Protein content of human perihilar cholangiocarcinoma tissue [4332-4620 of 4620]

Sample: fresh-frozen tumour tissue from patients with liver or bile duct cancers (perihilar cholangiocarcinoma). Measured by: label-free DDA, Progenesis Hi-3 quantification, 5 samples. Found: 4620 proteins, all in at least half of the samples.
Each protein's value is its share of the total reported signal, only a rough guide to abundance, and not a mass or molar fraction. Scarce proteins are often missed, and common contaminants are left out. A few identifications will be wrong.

CYP2U1: 1 ppm; DNAJB14: 1 ppm; DDX10: 1 ppm; TTC13: 1 ppm; FITM2: 1 ppm; HSD3B7: 1 ppm; ADNP: 1 ppm; MYO1A: 1 ppm; RPRD2: 1 ppm; NGEF: 1 ppm; GAS6: 1 ppm; VAV2: 0.99 ppm; ABHD5: 0.99 ppm.
LRATD2: 0.99 ppm; ARHGEF18: 0.98 ppm; CYP2J2: 0.98 ppm; EXT2: 0.98 ppm; POLDIP3: 0.98 ppm; DFFA: 0.97 ppm; CHI3L1: 0.96 ppm; CLEC12A: 0.96 ppm; PDGFD: 0.95 ppm; PNKP: 0.95 ppm; PPP6R2: 0.94 ppm; COMMD7: 0.94 ppm; PLEKHA7: 0.93 ppm.
WDR43: 0.93 ppm; ZC3H7B: 0.92 ppm; LIPC: 0.92 ppm; TBL1XR1: 0.92 ppm; SLC38A3: 0.91 ppm; RING1: 0.91 ppm; GAN: 0.9 ppm; THUMPD3: 0.9 ppm; SULT1B1: 0.89 ppm; RIOX2: 0.88 ppm; RNF13: 0.86 ppm; AMPD3: 0.86 ppm; BABAM1: 0.86 ppm.
NFIC: 0.85 ppm; NOTCH2: 0.85 ppm; NOC4L: 0.85 ppm; SLC41A3: 0.84 ppm; AHCTF1: 0.84 ppm; SMPD1: 0.84 ppm; ACP3: 0.84 ppm; FLT1: 0.84 ppm; CBX8: 0.83 ppm; ASNS: 0.83 ppm; PCK1: 0.83 ppm; POP1: 0.83 ppm; GGT7: 0.82 ppm.
INTS1: 0.82 ppm; JAK1: 0.82 ppm; APOBEC3F: 0.81 ppm; PHIP: 0.81 ppm; NAT1: 0.81 ppm; NSUN5: 0.81 ppm; EXOSC10: 0.8 ppm; BTN3A2: 0.8 ppm; TCAF1: 0.79 ppm; UBLCP1: 0.79 ppm; MYORG: 0.79 ppm; TTC17: 0.79 ppm; NMNAT3: 0.79 ppm.
PDAP1: 0.78 ppm; SCD5: 0.78 ppm; FAM120C: 0.78 ppm; MBL2: 0.78 ppm; GTF3C4: 0.78 ppm; APOC4: 0.77 ppm; RIOX1: 0.77 ppm; XPO5: 0.76 ppm; SI: 0.76 ppm; CDHR5: 0.75 ppm; CDC16: 0.75 ppm; PTPRK: 0.75 ppm; DDX55: 0.75 ppm.
RPS6KA1: 0.74 ppm; CLDN4: 0.74 ppm; PBX1: 0.74 ppm; OGT: 0.73 ppm; ITLN1: 0.73 ppm; PARP10: 0.72 ppm; FHIP2A: 0.7 ppm; ITSN1: 0.7 ppm; INTS8: 0.7 ppm; DMAP1: 0.7 ppm; USP24: 0.69 ppm; FAM91A1: 0.68 ppm; ENPP3: 0.68 ppm.
FADS1: 0.67 ppm; SDS: 0.67 ppm; RRP1: 0.67 ppm; SWAP70: 0.67 ppm; ENTPD2: 0.67 ppm; IGSF1: 0.66 ppm; NFXL1: 0.65 ppm; HOOK1: 0.65 ppm; JSRP1: 0.65 ppm; METTL13: 0.64 ppm; NIPBL: 0.64 ppm; FOSL2: 0.64 ppm; C8orf33: 0.64 ppm.
LSM1: 0.64 ppm; SRPK2: 0.63 ppm; ARHGEF40: 0.63 ppm; PKN1: 0.63 ppm; FBXO21: 0.62 ppm; SMCHD1: 0.61 ppm; NADSYN1: 0.61 ppm; GLYATL1: 0.61 ppm; SLC1A3: 0.6 ppm; SERAC1: 0.6 ppm; COL5A2: 0.6 ppm; RRP8: 0.6 ppm; CERS5: 0.6 ppm.
GCC2: 0.6 ppm; PRPF38B: 0.59 ppm; HIF1AN: 0.59 ppm; RCL1: 0.58 ppm; ADGRG6: 0.58 ppm; GAPVD1: 0.58 ppm; ABCD4: 0.58 ppm; TRIP11: 0.57 ppm; DOP1B: 0.56 ppm; DGAT2: 0.56 ppm; HMGCR: 0.55 ppm; TMEM135: 0.54 ppm; AAGAB: 0.54 ppm.
CTNNA2: 0.54 ppm; JAG1: 0.52 ppm; PYGM: 0.52 ppm; TP53BP1: 0.52 ppm; MACO1: 0.51 ppm; BCHE: 0.51 ppm; PPP1R12C: 0.5 ppm; AP5B1: 0.5 ppm; MMP10: 0.49 ppm; DOCK4: 0.49 ppm; TMF1: 0.48 ppm; HLA-DQA1: 0.48 ppm; WDR33: 0.48 ppm.
RUFY3: 0.48 ppm; PPP2R5A: 0.47 ppm; PDZK1IP1: 0.47 ppm; XPNPEP3: 0.46 ppm; HMG20A: 0.45 ppm; XAB2: 0.44 ppm; NOL10: 0.43 ppm; BTAF1: 0.43 ppm; RAB20: 0.43 ppm; PIK3C2A: 0.43 ppm; SYNM: 0.42 ppm; TCOF1: 0.42 ppm; FNDC1: 0.41 ppm.
NVL: 0.41 ppm; SLC15A4: 0.41 ppm; NXN: 0.41 ppm; MMP15: 0.41 ppm; ATM: 0.4 ppm; DPYS: 0.4 ppm; MNAT1: 0.39 ppm; DGLUCY: 0.39 ppm; BAG1: 0.38 ppm; EPHB3: 0.38 ppm; MAGEA4: 0.38 ppm; PRORP: 0.37 ppm; SLFN5: 0.37 ppm.
TTC36: 0.36 ppm; DCDC2: 0.36 ppm; YTHDC2: 0.36 ppm; HTRA3: 0.36 ppm; SLC6A1: 0.35 ppm; FCER1G: 0.35 ppm; PIK3C3: 0.34 ppm; CEBPZOS: 0.34 ppm; SIGLEC5: 0.34 ppm; PLD2: 0.34 ppm; GATAD2B: 0.34 ppm; PROM2: 0.34 ppm; DENND4C: 0.33 ppm.
MISP3: 0.33 ppm; UPB1: 0.32 ppm; CREB1: 0.32 ppm; EIF2B5: 0.32 ppm; VIRMA: 0.32 ppm; DAAM2: 0.31 ppm; ANKS1A: 0.31 ppm; EPB41L4B: 0.31 ppm; CHCHD6: 0.3 ppm; VPS37B: 0.3 ppm; CELA2A: 0.3 ppm; TMEM209: 0.3 ppm; VTCN1: 0.29 ppm.
PHF3: 0.29 ppm; USP47: 0.29 ppm; BRD2: 0.28 ppm; NOP53: 0.28 ppm; POLRMT: 0.28 ppm; LONP2: 0.28 ppm; ATXN2L: 0.27 ppm; INPPL1: 0.26 ppm; CTH: 0.26 ppm; ADHFE1: 0.24 ppm; LRRC8D: 0.24 ppm; IRF6: 0.23 ppm; ZBTB20: 0.23 ppm.
DOCK8: 0.22 ppm; F7: 0.22 ppm; PRRC2A: 0.22 ppm; BMPR2: 0.22 ppm; FYCO1: 0.22 ppm; MMRN1: 0.21 ppm; THEMIS2: 0.21 ppm; SHTN1: 0.21 ppm; ATPAF2: 0.21 ppm; TPX2: 0.2 ppm; UGT1A3: 0.2 ppm; ALG3: 0.2 ppm; RBM15B: 0.2 ppm.
SSC5D: 0.2 ppm; MRPS18A: 0.2 ppm; CPA2: 0.19 ppm; NAA25: 0.19 ppm; DNMT3A: 0.19 ppm; TRIM33: 0.19 ppm; COL7A1: 0.18 ppm; RALGAPA2: 0.18 ppm; CTDSP1: 0.16 ppm; DDX52: 0.16 ppm; BICC1: 0.16 ppm; MED24: 0.15 ppm; MUC6: 0.15 ppm.
CDH16: 0.14 ppm; POLR1A: 0.14 ppm; CHL1: 0.14 ppm; AACS: 0.14 ppm; CMTM4: 0.14 ppm; OTULIN: 0.14 ppm; MRI1: 0.14 ppm; SIRT5: 0.13 ppm; CDC27: 0.13 ppm; SLC39A5: 0.13 ppm; NOL11: 0.13 ppm; SLC13A3: 0.13 ppm; TTI2: 0.13 ppm.
RBM19: 0.13 ppm; FGFR2: 0.12 ppm; GDAP2: 0.12 ppm; TMOD1: 0.12 ppm; SYDE1: 0.12 ppm; CHGA: 0.12 ppm; PANK4: 0.11 ppm; ARHGAP35: 0.11 ppm; ARFGEF3: 0.11 ppm; AGXT2: 0.11 ppm; CHST13: 0.11 ppm; F9: 0.11 ppm; NDUFAF7: 0.1 ppm.
CALHM2: 0.1 ppm; FHIP2B: 0.095 ppm; PTPRS: 0.088 ppm; SMARCA1: 0.087 ppm; MPHOSPH8: 0.082 ppm; AMDHD1: 0.082 ppm; IQSEC1: 0.075 ppm; ASPDH: 0.068 ppm; RASAL1: 0.063 ppm; ERN2: 0.062 ppm; AURKB: 0.056 ppm; LIME1: 0.053 ppm; EARS2: 0.047 ppm.
CNNM2: 0.042 ppm; FURIN: 0.041 ppm; IKBKB: 0.039 ppm; MUC21: 0.035 ppm; ZFYVE26: 0.033 ppm; RBM34: 0.03 ppm; SMC4: 0.029 ppm; NOS3: 0.028 ppm; PWP2: 0.026 ppm; CD34: 0.026 ppm; YTHDF1: 0.025 ppm; MPV17L: 0.021 ppm; NEDD4: 0.011 ppm.
CHD1: 0.011 ppm; SLC22A11: 0.011 ppm; CHMP4A: 0.0094 ppm.